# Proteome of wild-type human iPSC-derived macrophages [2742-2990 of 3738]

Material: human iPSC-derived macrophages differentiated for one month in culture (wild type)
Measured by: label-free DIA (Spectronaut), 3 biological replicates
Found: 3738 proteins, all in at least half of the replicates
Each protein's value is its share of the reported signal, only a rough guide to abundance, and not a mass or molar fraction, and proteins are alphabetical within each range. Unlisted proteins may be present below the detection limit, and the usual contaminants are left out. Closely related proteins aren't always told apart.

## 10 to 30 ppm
gene,protein_id,protein_name
ACE,P12821,Angiotensin-converting enzyme
ACOX3,O15254,Peroxisomal acyl-coenzyme A oxidase 3
ACSS1,Q9NUB1,"Acetyl-coenzyme A synthetase 2-like, mitochondrial"
ADI1,Q9BV57,Acireductone dioxygenase
AGPAT3,Q9NRZ7,1-acyl-sn-glycerol-3-phosphate acyltransferase gamma
AHCYL2,Q96HN2,Adenosylhomocysteinase 3
AMACR,Q9UHK6,Alpha-methylacyl-CoA racemase
API5,Q9BZZ5,Apoptosis inhibitor 5
APIP,Q96GX9,Methylthioribulose-1-phosphate dehydratase
ARFGAP3,Q9NP61,ADP-ribosylation factor GTPase-activating protein 3
ARFGEF1,Q9Y6D6,Brefeldin A-inhibited guanine nucleotide-exchange protein 1
ARHGEF40,Q8TER5,Rho guanine nucleotide exchange factor 40
ARL2BP,Q9Y2Y0,ADP-ribosylation factor-like protein 2-binding protein
ARMCX3,Q9UH62,Armadillo repeat-containing X-linked protein 3
ASAP1,Q9ULH1,"Arf-GAP with SH3 domain, ANK repeat and PH domain-containing protein 1"
BAG2,O95816,BAG family molecular chaperone regulator 2
BAIAP2,Q9UQB8,BAR/IMD domain-containing adapter protein 2
BCAP29,Q9UHQ4,B-cell receptor-associated protein 29
BLOC1S4,Q9NUP1,Biogenesis of lysosome-related organelles complex 1 subunit 4
CASP8,Q14790,Caspase-8
CCDC51,Q96ER9,Mitochondrial potassium channel
CCZ1B/CCZ1,P86790,Vacuolar fusion protein CCZ1 homolog B
CD74,P04233,HLA class II histocompatibility antigen gamma chain
CDK4,P11802,Cyclin-dependent kinase 4
CEP170,Q5SW79,Centrosomal protein of 170 kDa
CLEC16A,Q2KHT3,Protein CLEC16A
CLN5,O75503,Bis(monoacylglycero)phosphate synthase CLN5
CLUH,O75153,Clustered mitochondria protein homolog
CNOT2,Q9NZN8,CCR4-NOT transcription complex subunit 2
COG4,Q9H9E3,Conserved oligomeric Golgi complex subunit 4
COMMD10,Q9Y6G5,COMM domain-containing protein 10
COPS7B,Q9H9Q2,COP9 signalosome complex subunit 7b
COQ5,Q5HYK3,"2-methoxy-6-polyprenyl-1,4-benzoquinol methylase, mitochondrial"
CRYBG1,Q9Y4K1,Beta/gamma crystallin domain-containing protein 1
CRYZL1,O95825,Quinone oxidoreductase-like protein 1
CSNK1A1,P48729,Casein kinase I isoform alpha
CUL1,Q13616,Cullin-1
CXorf38,Q8TB03,Uncharacterized protein CXorf38
CYB5R4,Q7L1T6,Cytochrome b5 reductase 4
DCAF7,P61962,DDB1- and CUL4-associated factor 7
DDX21,Q9NR30,Nucleolar RNA helicase 2
DDX23,Q9BUQ8,Probable ATP-dependent RNA helicase DDX23
DDX42,Q86XP3,ATP-dependent RNA helicase DDX42
DLGAP4,Q9Y2H0,Disks large-associated protein 4
DNAJB12,Q9NXW2,DnaJ homolog subfamily B member 12
DSP,P15924,Desmoplakin
EEF1E1,O43324,Eukaryotic translation elongation factor 1 epsilon-1
EIF1B,O60739,Eukaryotic translation initiation factor 1b
EIF2B2,P49770,Translation initiation factor eIF2B subunit beta
EML3,Q32P44,Echinoderm microtubule-associated protein-like 3
EPS8,Q12929,Epidermal growth factor receptor kinase substrate 8
ERBIN,Q96RT1,Erbin
ERLEC1,Q96DZ1,Endoplasmic reticulum lectin 1
EXOC5,O00471,Exocyst complex component 5
EXOSC1,Q9Y3B2,Exosome complex component CSL4
FARP1,Q9Y4F1,"FERM, ARHGEF and pleckstrin domain-containing protein 1"
FGD4,Q96M96,"FYVE, RhoGEF and PH domain-containing protein 4"
FHIT,P49789,Bis(5'-adenosyl)-triphosphatase
FHL3,Q13643,Four and a half LIM domains protein 3
FN3KRP,Q9HA64,Ketosamine-3-kinase
FNDC3A,Q9Y2H6,Fibronectin type-III domain-containing protein 3A
GALNS,P34059,N-acetylgalactosamine-6-sulfatase
GDAP2,Q9NXN4,Ganglioside-induced differentiation-associated protein 2
GFM2,Q969S9,"Ribosome-releasing factor 2, mitochondrial"
GFOD1,Q9NXC2,Glucose-fructose oxidoreductase domain-containing protein 1
GIPC1,O14908,PDZ domain-containing protein GIPC1
GMPS,P49915,GMP synthase [glutamine-hydrolyzing]
GOLGA3,Q08378,Golgin subfamily A member 3
GOLGA7,Q7Z5G4,Golgin subfamily A member 7
GOLGB1,Q14789,Golgin subfamily B member 1
GOLM2,Q6P4E1,Protein GOLM2
GSK3B,P49841,Glycogen synthase kinase-3 beta
GSKIP,Q9P0R6,GSK3B-interacting protein
GTF2F1,P35269,General transcription factor IIF subunit 1
GTPBP1,O00178,GTP-binding protein 1
GYS1,P13807,"Glycogen [starch] synthase, muscle"
HCFC1,P51610,Host cell factor 1
HDHD5,Q9BXW7,Haloacid dehalogenase-like hydrolase domain-containing 5
HEATR3,Q7Z4Q2,HEAT repeat-containing protein 3
HGH1,Q9BTY7,Protein HGH1 homolog
HNRNPUL1,Q9BUJ2,Heterogeneous nuclear ribonucleoprotein U-like protein 1
HOOK3,Q86VS8,Protein Hook homolog 3
HSD17B8,Q92506,(3R)-3-hydroxyacyl-CoA dehydrogenase
HSPA13,P48723,Heat shock 70 kDa protein 13
HSPBP1,Q9NZL4,Hsp70-binding protein 1
HYPK,Q9NX55,Huntingtin-interacting protein K
IFIT3,O14879,Interferon-induced protein with tetratricopeptide repeats 3
IGF2BP2,Q9Y6M1,Insulin-like growth factor 2 mRNA-binding protein 2
IKBKB,O14920,Inhibitor of nuclear factor kappa-B kinase subunit beta
IMPACT,Q9P2X3,Protein IMPACT
INPP4A,Q96PE3,Inositol polyphosphate-4-phosphatase type I A
IPO4,Q8TEX9,Importin-4
IREB2,P48200,Iron-responsive element-binding protein 2
IRF5,Q13568,Interferon regulatory factor 5
ISCA2,Q86U28,"Iron-sulfur cluster assembly 2 homolog, mitochondrial"
ITPR2,Q14571,"Inositol 1,4,5-trisphosphate-gated calcium channel ITPR2"
JPT1,Q9UK76,Jupiter microtubule associated homolog 1
KIF13B,Q9NQT8,Kinesin-like protein KIF13B
KIFBP,Q96EK5,KIF-binding protein
LARP7,Q4G0J3,La-related protein 7
LCMT1,Q9UIC8,Leucine carboxyl methyltransferase 1
LPL,P06858,Lipoprotein lipase
LPP,Q93052,Lipoma-preferred partner
LUC7L3,O95232,Luc7-like protein 3
MAOA,P21397,Amine oxidase [flavin-containing] A
MAP1LC3B2/MAP1LC3B,A6NCE7,Microtubule-associated protein 1 light chain 3 beta 2
MAP2K4,P45985,Dual specificity mitogen-activated protein kinase kinase 4
MARS2,Q96GW9,"Methionine--tRNA ligase, mitochondrial"
MEAK7,Q6P9B6,MTOR-associated protein MEAK7
MFF,Q9GZY8,Mitochondrial fission factor
MGAT2,Q10469,"Alpha-1,6-mannosyl-glycoprotein 2-beta-N-acetylglucosaminyltransferase"
MIA2,Q96PC5,Melanoma inhibitory activity protein 2
MICOS13,Q5XKP0,MICOS complex subunit MIC13
MMAB,Q96EY8,Corrinoid adenosyltransferase MMAB
MOV10,Q9HCE1,Helicase MOV-10
MRE11,P49959,Double-strand break repair protein MRE11
MRPL13,Q9BYD1,Large ribosomal subunit protein uL13m
MRPL23,Q16540,Large ribosomal subunit protein uL23m
MRPL3,P09001,Large ribosomal subunit protein uL3m
MRPL38,Q96DV4,Large ribosomal subunit protein mL38
MRPL44,Q9H9J2,Large ribosomal subunit protein mL44
MRPL47,Q9HD33,Large ribosomal subunit protein uL29m
MRPL58,Q14197,Large ribosomal subunit protein mL62
MRPL9,Q9BYD2,Large ribosomal subunit protein bL9m
MRPS31,Q92665,Small ribosomal subunit protein mS31
MTHFR,P42898,Methylenetetrahydrofolate reductase (NADPH)
MTOR,P42345,Serine/threonine-protein kinase mTOR
MVB12A,Q96EY5,Multivesicular body subunit 12A
MYBBP1A,Q9BQG0,Myb-binding protein 1A
NARS2,Q96I59,Asparaginyl-tRNA synthetase
NBAS,A2RRP1,NBAS subunit of NRZ tethering complex
NCBP2,P52298,Nuclear cap-binding protein subunit 2
NCF1B/NCF1,A6NI72,Putative neutrophil cytosol factor 1B
NDUFAF2,Q8N183,NADH dehydrogenase [ubiquinone] 1 alpha subcomplex assembly factor 2
NFKBIE,O00221,NF-kappa-B inhibitor epsilon
NISCH,Q9Y2I1,Nischarin
NMD3,Q96D46,60S ribosomal export protein NMD3
NOP16,Q9Y3C1,Nucleolar protein 16
NPEPL1,Q8NDH3,Probable aminopeptidase NPEPL1
NRBF2,Q96F24,Nuclear receptor-binding factor 2
NRBP1,Q9UHY1,Nuclear receptor-binding protein
NTMT1,Q9BV86,N-terminal Xaa-Pro-Lys N-methyltransferase 1
NUBP2,Q9Y5Y2,Cytosolic Fe-S cluster assembly factor NUBP2
NUDT2,P50583,Bis(5'-nucleosyl)-tetraphosphatase [asymmetrical]
NUFIP2,Q7Z417,FMR1-interacting protein NUFIP2
NUP37,Q8NFH4,Nucleoporin Nup37
NUP58,Q9BVL2,Nucleoporin p58/p45
NUP85,Q9BW27,Nuclear pore complex protein Nup85
NUP88,Q99567,Nuclear pore complex protein Nup88
NUP98,P52948,Nuclear pore complex protein Nup98-Nup96
OAS3,Q9Y6K5,2'-5'-oligoadenylate synthase 3
ODR4,Q5SWX8,Protein odr-4 homolog
OGT,O15294,UDP-N-acetylglucosamine--peptide N-acetylglucosaminyltransferase 110 kDa subunit
PARP12,Q9H0J9,Protein mono-ADP-ribosyltransferase PARP12
PBXIP1,Q96AQ6,Pre-B-cell leukemia transcription factor-interacting protein 1
PDCD5,O14737,Programmed cell death protein 5
PDE12,Q6L8Q7,"2',5'-phosphodiesterase 12"
PDE6D,O43924,"Retinal rod rhodopsin-sensitive cGMP 3',5'-cyclic phosphodiesterase subunit delta"
PDK3,Q15120,"[Pyruvate dehydrogenase (acetyl-transferring)] kinase isozyme 3, mitochondrial"
PELO,Q9BRX2,Protein pelota homolog
PEX14,O75381,Peroxisomal membrane protein PEX14
PEX3,P56589,Peroxisomal biogenesis factor 3
PGM2L1,Q6PCE3,"Glucose 1,6-bisphosphate synthase"
PHKA2,P46019,"Phosphorylase b kinase regulatory subunit alpha, liver isoform"
PI4KA,P42356,Phosphatidylinositol 4-kinase alpha
PIK3R4,Q99570,Phosphoinositide 3-kinase regulatory subunit 4
PIP4K2B,P78356,Phosphatidylinositol 5-phosphate 4-kinase type-2 beta
PLD1,Q13393,Phospholipase D1
PLD4,Q96BZ4,5'-3' exonuclease PLD4
POLR2B,P30876,DNA-directed RNA polymerase II subunit RPB2
PPIE,Q9UNP9,Peptidyl-prolyl cis-trans isomerase E
PPP2R5E,Q16537,Serine/threonine-protein phosphatase 2A 56 kDa regulatory subunit epsilon isoform
PRPF31,Q8WWY3,U4/U6 small nuclear ribonucleoprotein Prp31
PRRC2C,Q9Y520,Protein PRRC2C
PTPN18,Q99952,Tyrosine-protein phosphatase non-receptor type 18
Q6ZSR9,Q6ZSR9,Uncharacterized protein FLJ45252
QTRT1,Q9BXR0,Queuine tRNA-ribosyltransferase catalytic subunit 1
RAB12,Q6IQ22,Ras-related protein Rab-12
RAB23,Q9ULC3,Ras-related protein Rab-23
RABAC1,Q9UI14,Prenylated Rab acceptor protein 1
RABGAP1,Q9Y3P9,Rab GTPase-activating protein 1
RABGEF1,Q9UJ41,Rab5 GDP/GTP exchange factor
RAD50,Q92878,DNA repair protein RAD50
RAE1,P78406,mRNA export factor RAE1
RAF1,P04049,RAF proto-oncogene serine/threonine-protein kinase
RAI14,Q9P0K7,Ankycorbin
RANBP3,Q9H6Z4,Ran-binding protein 3
RCN2,Q14257,Reticulocalbin-2
RIPK1,Q13546,Receptor-interacting serine/threonine-protein kinase 1
RIPK2,O43353,Receptor-interacting serine/threonine-protein kinase 2
RIPOR1,Q6ZS17,Rho family-interacting cell polarization regulator 1
RNF7,Q9UBF6,RING-box protein 2
RPS6KB1,P23443,Ribosomal protein S6 kinase beta-1
RRM2B,Q7LG56,Ribonucleoside-diphosphate reductase subunit M2 B
RRP12,Q5JTH9,RRP12-like protein
SDF4,Q9BRK5,45 kDa calcium-binding protein
SF3B6,Q9Y3B4,Splicing factor 3B subunit 6
SGK3,Q96BR1,Serine/threonine-protein kinase Sgk3
SIGMAR1,Q99720,Sigma non-opioid intracellular receptor 1
SKIC3,Q6PGP7,Superkiller complex protein 3
SKIC8,Q9GZS3,Superkiller complex protein 8
SLC16A1,P53985,Monocarboxylate transporter 1
SLC25A35,Q3KQZ1,Solute carrier family 25 member 35
SMAP2,Q8WU79,Stromal membrane-associated protein 2
SMARCC2,Q8TAQ2,SWI/SNF complex subunit SMARCC2
SNAP23,O00161,Synaptosomal-associated protein 23
SOWAHD,A6NJG2,Ankyrin repeat domain-containing protein SOWAHD
SPATA20,Q8TB22,Spermatogenesis-associated protein 20
SPG7,Q9UQ90,Mitochondrial inner membrane m-AAA protease component paraplegin
SRP19,P09132,Signal recognition particle 19 kDa protein
STAM2,O75886,Signal transducing adapter molecule 2
STAMBP,O95630,STAM-binding protein
STAU1,O95793,Double-stranded RNA-binding protein Staufen homolog 1
STING1,Q86WV6,Stimulator of interferon genes protein
STX16,O14662,Syntaxin-16
TAPBPL,Q9BX59,Tapasin-related protein
TATDN1,Q6P1N9,Deoxyribonuclease TATDN1
TBC1D22A,Q8WUA7,TBC1 domain family member 22A
TBCD,Q9BTW9,Tubulin-specific chaperone D
TBK1,Q9UHD2,Serine/threonine-protein kinase TBK1
TCF25,Q9BQ70,Ribosome quality control complex subunit TCF25
TIMM10B,Q9Y5J6,Mitochondrial import inner membrane translocase subunit Tim10 B
TMEM65,Q6PI78,Transmembrane protein 65
TMPO,P42167,"Lamina-associated polypeptide 2, isoforms beta/gamma"
TMUB1,Q9BVT8,Transmembrane and ubiquitin-like domain-containing protein 1
TOMM20,Q15388,Mitochondrial import receptor subunit TOM20 homolog
TOP2B,Q02880,DNA topoisomerase 2-beta
TOR4A,Q9NXH8,Torsin-4A
TPRG1L,Q5T0D9,Tumor protein p63-regulated gene 1-like protein
TRA2B,P62995,Transformer-2 protein homolog beta
TRADD,Q15628,Tumor necrosis factor receptor type 1-associated DEATH domain protein
TRAPPC9,Q96Q05,Trafficking protein particle complex subunit 9
TSSC4,Q9Y5U2,U5 small nuclear ribonucleoprotein TSSC4
TTC38,Q5R3I4,Tetratricopeptide repeat protein 38
TUBGCP3,Q96CW5,Gamma-tubulin complex component 3
TWSG1,Q9GZX9,Twisted gastrulation protein homolog 1
TXNDC9,O14530,Thioredoxin domain-containing protein 9
UBL4A,P11441,Ubiquitin-like protein 4A
UBQLN2,Q9UHD9,Ubiquilin-2
UEVLD,Q8IX04,Ubiquitin-conjugating enzyme E2 variant 3
VPS52,Q8N1B4,Vacuolar protein sorting-associated protein 52 homolog
WDR18,Q9BV38,WD repeat-containing protein 18
WDR3,Q9UNX4,WD repeat-containing protein 3
XPOT,O43592,Exportin-T
YARS2,Q9Y2Z4,"Tyrosine--tRNA ligase, mitochondrial"
YIPF6,Q96EC8,Protein YIPF6
YME1L1,Q96TA2,ATP-dependent zinc metalloprotease YME1L1
ZC3H15,Q8WU90,Zinc finger CCCH domain-containing protein 15
ZNF622,Q969S3,Cytoplasmic 60S subunit biogenesis factor ZNF622